**waaY Lipopolysaccharide core heptose(II) kinase WaaY in Escherichia coli**

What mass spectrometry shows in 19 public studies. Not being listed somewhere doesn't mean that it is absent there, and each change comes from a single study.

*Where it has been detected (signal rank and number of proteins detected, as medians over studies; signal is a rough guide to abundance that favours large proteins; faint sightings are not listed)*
- cultured cells (Escherichia coli with Escherichia virus T7); no. 830 of 2700 (1 study)
- cultured cells; no. 1200 of 2200 (13 studies, middle half 970 to 1500)
- cultured cells (Escherichia coli with Escherichia phage hildybeyeler); no. 1300 of 2400 (1 study)
- biofilm; no. 1700 of 2400 (1 study)

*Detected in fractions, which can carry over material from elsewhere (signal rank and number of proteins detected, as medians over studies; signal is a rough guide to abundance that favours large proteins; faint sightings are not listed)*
- cultured cells, membrane vesicles, gradient fraction 2; no. 150 of 760 (1 study)
- cultured cells, membrane vesicles, gradient fraction 3; no. 240 of 1600 (1 study)
- cultured cells, membrane vesicles, gradient fraction 4; no. 280 of 2000 (1 study)
- cultured cells, membrane vesicles, gradient fraction 5; no. 310 of 2000 (1 study)
- cultured cells, membrane vesicles, gradient fraction 6; no. 400 of 2000 (1 study)
- cultured cells, membranes; no. 420 of 2000 (1 study)
- cultured cells, membrane vesicles, gradient fraction 7; no. 490 of 2000 (1 study)
- cultured cells, membrane vesicles, gradient fraction 11; no. 510 of 1900 (1 study)

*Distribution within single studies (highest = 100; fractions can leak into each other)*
- fractions of cultured cells: membrane vesicles, gradient fraction 3 100, membrane vesicles, gradient fraction 4 99, membrane vesicles, gradient fraction 2 83, membrane vesicles, gradient fraction 5 79, down to membrane vesicles 28

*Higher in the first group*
- Escherichia coli MG1655 cultures | CP4-57 prophage deletion vs wild type, mid-log in LB | 1.6-fold (n=3)
- Escherichia coli MG1655 cultures | ssrA deletion vs wild type, mid-log in LB | 1.6-fold (n=3)
- Escherichia coli W3110 Δrha cells carrying a rhamnose-inducible expression vector, grown in LB | periplasmic hGH production (PhoA signal peptide) vs empty vector | quantified only in PhoA-hGH (n=3)
- Escherichia coli K-12 MG1655 cells grown in Gutnick minimal medium and nitrogen-starved for 24 h | hfq deletion vs wild type | 1.4-fold (n=3)
- human SNU-C5 colorectal cancer cells | EPEC-1 infection (2 h) vs uninfected | 19-fold (n=2)
- human SNU-C5 colorectal cancer cells | EPEC-2 infection (2 h) vs uninfected | 19-fold (n=2)
- human SNU-C5 colorectal cancer cells | EPEC-1 TirAA infection (2 h) vs uninfected | 27-fold (n=2)